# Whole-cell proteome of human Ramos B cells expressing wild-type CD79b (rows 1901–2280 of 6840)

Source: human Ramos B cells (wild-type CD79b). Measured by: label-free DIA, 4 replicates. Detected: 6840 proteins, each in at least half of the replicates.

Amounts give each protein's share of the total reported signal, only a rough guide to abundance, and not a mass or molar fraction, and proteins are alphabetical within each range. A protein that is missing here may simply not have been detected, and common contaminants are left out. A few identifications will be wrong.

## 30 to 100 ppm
  ABCF3 ATP-binding cassette sub-family F member 3
  ABLIM1 Actin-binding LIM protein 1
  ACAD9 Complex I assembly factor ACAD9, mitochondrial
  ACIN1 Apoptotic chromatin condensation inducer 1
  ACTR10 Actin-related protein 10
  ADD1 Alpha-adducin
  ADGRE5 Adhesion G protein-coupled receptor E5
  AGPS Alkyldihydroxyacetonephosphate synthase, peroxisomal
  AGR2 Anterior gradient protein 2 homolog
  AKAP13 A-kinase anchor protein 13
  AKAP9 A-kinase anchoring protein 9
  AKNA Microtubule organization protein AKNA
  ANAPC7 Anaphase-promoting complex subunit 7
  ANKFY1 Rabankyrin-5
  ANKRD17 Ankyrin repeat domain-containing protein 17
  ANKRD46 Ankyrin repeat domain-containing protein 46
  ANKS1A Ankyrin repeat and SAM domain-containing protein 1A
  AP1G1 AP-1 complex subunit gamma-1
  AP1S1 AP-1 complex subunit sigma-1A
  AP2A1 AP-2 complex subunit alpha-1
  APEH Acylamino-acid-releasing enzyme
  APOL2 Apolipoprotein L2
  ARFGAP2 ADP-ribosylation factor GTPase-activating protein 2
  ASAH1 Acid ceramidase
  ATAD1 Outer mitochondrial transmembrane helix translocase
  ATL3 Atlastin-3
  ATP2B4 Plasma membrane calcium-transporting ATPase 4
  ATP6AP1 V-type proton ATPase subunit S1
  AUP1 Lipid droplet-regulating VLDL assembly factor AUP1
  BACH2 Transcription regulator protein BACH2
  BCS1L Mitochondrial chaperone BCS1
  BLNK B-cell linker protein
  BORCS7 BLOC-1-related complex subunit 7
  BPTF Nucleosome-remodeling factor subunit BPTF
  BTN3A3 Butyrophilin subfamily 3 member A3
  CALCOCO2 Calcium-binding and coiled-coil domain-containing protein 2
  CAMK2D Calcium/calmodulin-dependent protein kinase type II subunit delta
  CAPG Macrophage-capping protein
  CCDC88C Protein Daple
  CCNH Cyclin-H
  CCNT1 Cyclin-T1
  CCZ1B/CCZ1 Vacuolar fusion protein CCZ1 homolog B
  CD70 CD70 antigen
  CD74 HLA class II histocompatibility antigen gamma chain
  CDK2 Cyclin-dependent kinase 2
  CDK5RAP3 CDK5 regulatory subunit-associated protein 3
  CDK9 Cyclin-dependent kinase 9
  CDKN2AIP CDKN2A-interacting protein
  CHCHD6 MICOS complex subunit MIC25
  CHEK1 Serine/threonine-protein kinase Chk1
  CHERP Calcium homeostasis endoplasmic reticulum protein
  CHMP1A Charged multivesicular body protein 1a
  CIT Citron Rho-interacting kinase
  CLNS1A Methylosome subunit pICln
  CNPY2 Protein canopy homolog 2
  COA7 Cytochrome c oxidase assembly factor 7
  COIL Coilin
  COPG2 Coatomer subunit gamma-2
  COPS3 COP9 signalosome complex subunit 3
  COPS7A COP9 signalosome complex subunit 7a
  COX7B Cytochrome c oxidase subunit 7B, mitochondrial
  CPOX Oxygen-dependent coproporphyrinogen-III oxidase, mitochondrial
  CPSF7 Cleavage and polyadenylation specificity factor subunit 7
  CPT1A Carnitine O-palmitoyltransferase 1, liver isoform
  CPT2 Carnitine O-palmitoyltransferase 2, mitochondrial
  CREB1 cAMP responsive element binding protein 1
  CREG1 Protein CREG1
  CSRP1 Cysteine and glycine-rich protein 1
  CTBP1 C-terminal-binding protein 1
  CTPS2 CTP synthase 2
  CWC27 Spliceosome-associated protein CWC27 homolog
  CWF19L1 CWF19-like protein 1
  CYBC1 Cytochrome b-245 chaperone 1
  DAP3 Small ribosomal subunit protein mS29
  DCTD Deoxycytidylate deaminase
  DDI2 Protein DDI1 homolog 2
  DDX41 Probable ATP-dependent RNA helicase DDX41
  DHRS11 Dehydrogenase/reductase SDR family member 11
  DHX29 ATP-dependent RNA helicase DHX29
  DICER1 Endoribonuclease Dicer
  DIMT1 Dimethyladenosine transferase
  DNAAF5 Dynein axonemal assembly factor 5
  DNAJB12 DnaJ homolog subfamily B member 12
  DNAJC11 DnaJ homolog subfamily C member 11
  DNAJC13 DnaJ homolog subfamily C member 13
  DPM1 Dolichol-phosphate mannosyltransferase subunit 1
  DRAP1 Dr1-associated corepressor
  DTD1 D-aminoacyl-tRNA deacylase 1
  DYNC1I2 Cytoplasmic dynein 1 intermediate chain 2
  DYNLL2 Dynein light chain 2, cytoplasmic
  E5RI56 S-phase kinase-associated protein 1
  E7EVH7 Kinesin light chain
  E9PSI1 Transmembrane 9 superfamily member
  EEA1 Early endosome antigen 1
  EEF1AKMT4 EEF1A lysine methyltransferase 4
  EFL1 Elongation factor-like GTPase 1
  EIF4E2 Eukaryotic translation initiation factor 4E type 2
  ELAC2 Zinc phosphodiesterase ELAC protein 2
  EML2 Echinoderm microtubule-associated protein-like 2
  ENSA Alpha-endosulfine
  EPN1 Epsin-1
  ERCC6L DNA excision repair protein ERCC-6-like
  ESYT2 Extended synaptotagmin 2
  EXOC1 Exocyst complex component 1
  EXOSC4 Exosome complex component RRP41
  FBL rRNA 2'-O-methyltransferase fibrillarin
  FDFT1 Squalene synthase
  FLOT1 Flotillin-1
  FN3KRP Ketosamine-3-kinase
  FNTA Protein farnesyltransferase/geranylgeranyltransferase type-1 subunit alpha
  FUNDC2 FUN14 domain-containing protein 2
  GAMT Guanidinoacetate N-methyltransferase
  GAPVD1 GTPase-activating protein and VPS9 domain-containing protein 1
  GCSAM Germinal center-associated signaling and motility protein
  GEMIN6 Gem-associated protein 6
  GGA2 ADP-ribosylation factor-binding protein GGA2
  GINS4 DNA replication complex GINS protein SLD5
  GIPC1 PDZ domain-containing protein GIPC1
  GLRX Glutaredoxin-1
  GMIP GEM-interacting protein
  GOLGA5 Golgin subfamily A member 5
  GOLGB1 Golgin subfamily B member 1
  GOLIM4 Golgi integral membrane protein 4
  GOLPH3 Golgi phosphoprotein 3
  GPALPP1 GPALPP motifs-containing protein 1
  GPD2 Glycerol-3-phosphate dehydrogenase, mitochondrial
  GRIPAP1 GRIP1-associated protein 1
  GRSF1 G-rich sequence factor 1
  GSDMD Gasdermin-D
  GTF3C4 General transcription factor 3C polypeptide 4
  GTF3C5 General transcription factor 3C polypeptide 5
  GTPBP3 5-taurinomethyluridine-[tRNA] synthase subunit GTPB3, mitochondrial
  HAX1 HCLS1-associated protein X-1
  HCCS Holocytochrome c-type synthase
  HDAC5 Histone deacetylase 5
  HDDC2 5'-deoxynucleotidase HDDC2
  HDDC3 Guanosine-3',5'-bis(diphosphate) 3'-pyrophosphohydrolase MESH1
  HDHD2 Haloacid dehalogenase-like hydrolase domain-containing protein 2
  HEATR3 HEAT repeat-containing protein 3
  HGH1 Protein HGH1 homolog
  HIKESHI Protein Hikeshi
  HMGN2 Non-histone chromosomal protein HMG-17
  HPF1 Histone PARylation factor 1
  HSPA13 Heat shock 70 kDa protein 13
  HSPA6 Heat shock 70 kDa protein 6
  ICAM1 Intercellular adhesion molecule 1
  ICAM3 Intercellular adhesion molecule 3
  IFIT1 Antiviral innate immune response effector IFIT1
  IMPA1 Inositol monophosphatase 1
  IPO9 Importin-9
  IRF4 Interferon regulatory factor 4
  IRGQ Immunity-related GTPase family Q protein
  IST1 IST1 homolog
  ITGAL Integrin alpha-L
  ITGB1 Integrin beta-1
  IWS1 Protein IWS1 homolog
  JMJD1C Probable JmjC domain-containing histone demethylation protein 2C
  JMJD6 Bifunctional arginine demethylase and lysyl-hydroxylase JMJD6
  KDM3B Lysine-specific demethylase 3B
  KIAA2013 Uncharacterized protein KIAA2013
  KIFC1 Kinesin-like protein KIFC1
  LAMP1 Lysosome-associated membrane glycoprotein 1
  LARP4 La-related protein 4
  LIG1 DNA ligase 1
  LNPEP Leucyl-cystinyl aminopeptidase
  LONP2 Lon protease homolog 2, peroxisomal
  LPXN Leupaxin
  LSM6 U6 snRNA-associated Sm-like protein LSm6
  LTN1 E3 ubiquitin-protein ligase listerin
  MAP1S Microtubule-associated protein 1S
  MAP7 Ensconsin
  MAPK14 Mitogen-activated protein kinase 14
  MBD2 Methyl-CpG-binding domain protein 2
  MBP Myelin basic protein
  MED14 Mediator of RNA polymerase II transcription subunit 14
  MED18 Mediator of RNA polymerase II transcription subunit 18
  MEMO1 Protein MEMO1
  MFN1 Mitofusin-1
  MIA3 Transport and Golgi organization protein 1 homolog
  MPI Mannose-6-phosphate isomerase
  MRPL11 Large ribosomal subunit protein uL11m
  MRPL15 Large ribosomal subunit protein uL15m
  MRPL27 Large ribosomal subunit protein bL27m
  MRPL39 Large ribosomal subunit protein mL39
  MRPL42 Large ribosomal subunit protein mL42
  MRPL47 Large ribosomal subunit protein uL29m
  MRPL48 Large ribosomal subunit protein mL48
  MRPL9 Large ribosomal subunit protein bL9m
  MRPS28 Small ribosomal subunit protein bS1m
  MRPS35 Small ribosomal subunit protein mS35
  MT-CO2 Cytochrome c oxidase subunit 2
  MTAP S-methyl-5'-thioadenosine phosphorylase
  MTMR12 Myotubularin-related protein 12
  MTMR2 Phosphatidylinositol-3,5-bisphosphate 3-phosphatase MTMR2
  MTX1 Metaxin-1
  MYCBP c-Myc-binding protein
  MYD88 Myeloid differentiation primary response protein MyD88
  MYO1D Unconventional myosin-Id
  NAA25 N-alpha-acetyltransferase 25, NatB auxiliary subunit
  NADK2 NAD kinase 2, mitochondrial
  NAE1 NEDD8-activating enzyme E1 regulatory subunit
  NCBP2 Nuclear cap-binding protein subunit 2
  NCK1 SH2/SH3 adapter protein NCK1
  NCKIPSD NCK-interacting protein with SH3 domain
  NDUFA5 NADH dehydrogenase [ubiquinone] 1 alpha subcomplex subunit 5
  NDUFAF1 Complex I intermediate-associated protein 30, mitochondrial
  NDUFS8 NADH dehydrogenase [ubiquinone] iron-sulfur protein 8, mitochondrial
  NFU1 NFU1 iron-sulfur cluster scaffold homolog, mitochondrial
  NIPSNAP3A Protein NipSnap homolog 3A
  NIT1 Deaminated glutathione amidase
  NMD3 60S ribosomal export protein NMD3
  NOP14 Nucleolar protein 14
  NOP2 28S rRNA (cytosine(4447)-C(5))-methyltransferase
  NPC2 NPC intracellular cholesterol transporter 2
  NRBP1 Nuclear receptor-binding protein
  NRDC Nardilysin
  NTPCR Cancer-related nucleoside-triphosphatase
  NUFIP1 FMR1-interacting protein NUFIP1
  NUFIP2 FMR1-interacting protein NUFIP2
  NUP210 Nuclear pore membrane glycoprotein 210
  NUP54 Nucleoporin p54
  NUP93 Nuclear pore complex protein Nup93
  OAS2 2'-5'-oligoadenylate synthase 2
  OGA Protein O-GlcNAcase
  OGT UDP-N-acetylglucosamine--peptide N-acetylglucosaminyltransferase 110 kDa subunit
  OS9 Protein OS-9
  OSBP Oxysterol-binding protein 1
  PARP2 Poly [ADP-ribose] polymerase 2
  PCBD2 Pterin-4-alpha-carbinolamine dehydratase 2
  PCM1 Pericentriolar material 1
  PCYOX1L Prenylcysteine oxidase 1-like
  PCYT1A Choline-phosphate cytidylyltransferase A
  PDCD2 Programmed cell death protein 2
  PDS5B Sister chromatid cohesion protein PDS5 homolog B
  PELO Protein pelota homolog
  PES1 Pescadillo homolog
  PGRMC2 Membrane-associated progesterone receptor component 2
  PIBF1 Progesterone-induced-blocking factor 1
  PICALM Phosphatidylinositol-binding clathrin assembly protein
  PIH1D1 PIH1 domain-containing protein 1
  PIN4 Peptidyl-prolyl cis-trans isomerase NIMA-interacting 4
  PIP4K2C Phosphatidylinositol 5-phosphate 4-kinase type-2 gamma
  PITPNA Phosphatidylinositol transfer protein alpha isoform
  PMVK Phosphomevalonate kinase
  POFUT1 GDP-fucose protein O-fucosyltransferase 1
  POLDIP3 Polymerase delta-interacting protein 3
  POLR1C DNA-directed RNA polymerases I and III subunit RPAC1
  PPCS Phosphopantothenate--cysteine ligase
  PPFIA1 Liprin-alpha-1
  PPIG Peptidyl-prolyl cis-trans isomerase G
  PPIL1 Peptidyl-prolyl cis-trans isomerase-like 1
  PPM1A Protein phosphatase 1A
  PPM1K Protein phosphatase Mn(2+)-dependent 1K
  PPP1R12A Protein phosphatase 1 regulatory subunit 12A
  PPP2R1B Serine/threonine-protein phosphatase 2A 65 kDa regulatory subunit A beta isoform
  PPP6R1 Serine/threonine-protein phosphatase 6 regulatory subunit 1
  PPT1 Palmitoyl-protein thioesterase 1
  PRDM10 PR domain zinc finger protein 10
  PRKCD Protein kinase C delta type
  PRPF40A Pre-mRNA-processing factor 40 homolog A
  PSMD10 26S proteasome non-ATPase regulatory subunit 10
  PSME3IP1 PSME3-interacting protein
  PSPC1 Paraspeckle component 1
  PTER N-acetyltaurine hydrolase
  PTK2B Protein-tyrosine kinase 2-beta
  PTPN1 Tyrosine-protein phosphatase non-receptor type 1
  PTPN6 Tyrosine-protein phosphatase non-receptor type 6
  PTRHD1 Putative peptidyl-tRNA hydrolase PTRHD1
  PUS7 Pseudouridylate synthase 7 homolog
  QDPR Dihydropteridine reductase
  RAB18 Ras-related protein Rab-18
  RABEP1 Rab GTPase-binding effector protein 1
  RABEP2 Rab GTPase-binding effector protein 2
  RALA Ras-related protein Ral-A
  RAPGEF2 Rap guanine nucleotide exchange factor 2
  RBM17 Splicing factor 45
  RBM33 RNA-binding protein 33
  RFC4 Replication factor C subunit 4
  RFC5 Replication factor C subunit 5
  RFWD3 E3 ubiquitin-protein ligase RFWD3
  RIOK1 Serine/threonine-protein kinase RIO1
  RIOK2 Serine/threonine-protein kinase RIO2
  RNF213 E3 ubiquitin-protein ligase RNF213
  ROCK1 Rho-associated protein kinase 1
  RTF1 RNA polymerase-associated protein RTF1 homolog
  SAMM50 Sorting and assembly machinery component 50 homolog
  SBDS Ribosome maturation protein SBDS
  SCYL2 SCY1-like protein 2
  SDF2 Stromal cell-derived factor 2
  SDF4 45 kDa calcium-binding protein
  SDHC Succinate dehydrogenase cytochrome b560 subunit, mitochondrial
  SEC11A Signal peptidase complex catalytic subunit SEC11A
  SEC16A Protein transport protein Sec16A
  SEC63 Translocation protein SEC63 homolog
  SELENOF Selenoprotein F
  SELENOH Selenoprotein H
  SEPHS2 Selenide, water dikinase 2
  SFXN4 Sideroflexin-4
  SH3GL1 Endophilin-A2
  SLBP Histone RNA hairpin-binding protein
  SLC25A1 Tricarboxylate transport protein, mitochondrial
  SLC25A13 Electrogenic aspartate/glutamate antiporter SLC25A13, mitochondrial
  SLC25A19 Mitochondrial thiamine pyrophosphate carrier
  SLC29A1 Equilibrative nucleoside transporter 1
  SLC5A6 Sodium-dependent multivitamin transporter
  SMARCAD1 SWI/SNF-related matrix-associated actin-dependent regulator of chromatin subfamily A containing DEAD/H box 1
  SMU1 WD40 repeat-containing protein SMU1
  SORL1 Sortilin-related receptor
  SPTLC1 Serine palmitoyltransferase 1
  SRP68 Signal recognition particle subunit SRP68
  SRPRB Signal recognition particle receptor subunit beta
  SRRM1 Serine/arginine repetitive matrix protein 1
  STAP1 Signal-transducing adaptor protein 1
  STAT6 Signal transducer and activator of transcription 6
  SYNE2 Nesprin-2
  TACC3 Transforming acidic coiled-coil-containing protein 3
  TAMM41 Phosphatidate cytidylyltransferase, mitochondrial
  TANK TRAF family member-associated NF-kappa-B activator
  TARS2 Threonine--tRNA ligase, mitochondrial
  TATDN1 Deoxyribonuclease TATDN1
  TATDN3 Deoxyribonuclease TATDN3
  TBCE Tubulin-specific chaperone E
  TBK1 Serine/threonine-protein kinase TBK1
  TBL2 Transducin beta-like protein 2
  TCF20 Transcription factor 20
  TCF3 Transcription factor E2-alpha
  TFG Protein TFG
  TIGAR Fructose-2,6-bisphosphatase TIGAR
  TJAP1 Tight junction-associated protein 1
  TK1 Thymidine kinase, cytosolic
  TMA16 Translation machinery-associated protein 16
  TMCO1 Calcium load-activated calcium channel
  TMED4 Transmembrane emp24 domain-containing protein 4
  TMED8 Protein TMED8
  TMEM109 Voltage-gated monoatomic cation channel TMEM109
  TMEM41A Transmembrane protein 41A
  TMEM43 Transmembrane protein 43
  TOM1 Target of Myb1 membrane trafficking protein
  TP53 Cellular tumor antigen p53
  TPM4 Tropomyosin alpha-4 chain
  TRMT1 tRNA (guanine(26)-N(2))-dimethyltransferase
  TTC4 Tetratricopeptide repeat protein 4
  TUBB8 Tubulin beta-8 chain
  TXLNA Alpha-taxilin
  U2AF2 Splicing factor U2AF 65 kDa subunit
  UBA3 NEDD8-activating enzyme E1 catalytic subunit
  UBE2C Ubiquitin-conjugating enzyme E2 C
  UBE2J1 Ubiquitin-conjugating enzyme E2 J1
  UBE3A Ubiquitin-protein ligase E3A
  UBL4A Ubiquitin-like protein 4A
  UBR5 E3 ubiquitin-protein ligase UBR5
  UBXN1 UBX domain-containing protein 1
  UFD1 Ubiquitin recognition factor in ER-associated degradation protein 1
  USP13 Ubiquitin carboxyl-terminal hydrolase 13
  USP22 Ubiquitin carboxyl-terminal hydrolase 22
  UVRAG UV radiation resistance-associated gene protein
  VDAC3 Non-selective voltage-gated ion channel VDAC3
  VIPAS39 Spermatogenesis-defective protein 39 homolog
  VPREB3 Pre-B lymphocyte protein 3
  VPS16 Vacuolar protein sorting-associated protein 16 homolog
  VPS18 Vacuolar protein sorting-associated protein 18 homolog
  VPS25 Vacuolar protein-sorting-associated protein 25
  VPS26A Vacuolar protein sorting-associated protein 26A
  VTI1A Vesicle transport through interaction with t-SNAREs homolog 1A
  VWA8 von Willebrand factor A domain-containing protein 8
  WASF1 Actin-binding protein WASF1
  WASHC2C WASH complex subunit 2C
  WASHC4 WASH complex subunit 4
  WDFY4 WD repeat- and FYVE domain-containing protein 4
  WDR45B WD repeat domain phosphoinositide-interacting protein 3
  WDTC1 WD and tetratricopeptide repeats protein 1
  XAB2 Pre-mRNA-splicing factor SYF1
  XRCC4 DNA repair protein XRCC4
  YARS2 Tyrosine--tRNA ligase, mitochondrial
  YME1L1 ATP-dependent zinc metalloprotease YME1L1
  ZNF107 Zinc finger protein 107
  ZNF24 Zinc finger protein 24
  ZNF622 Cytoplasmic 60S subunit biogenesis factor ZNF622
  ZNRD2 Protein ZNRD2
  ZPR1 Zinc finger protein ZPR1